# LOC100809690 (Glycoside hydrolase family 31 N-terminal domain-containing protein) in Glycine max

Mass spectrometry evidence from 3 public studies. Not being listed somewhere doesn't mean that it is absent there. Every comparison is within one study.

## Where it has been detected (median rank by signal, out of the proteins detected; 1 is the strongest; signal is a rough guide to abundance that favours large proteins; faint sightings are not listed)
- miso (microbial community with Glycine max): no. 580 of 1200 (1 study)
- seed: no. 1300 of 3500 (1 study)
- root: no. 1700 of 5500 (1 study)
- tofu: no. 910 of 1300 (1 study)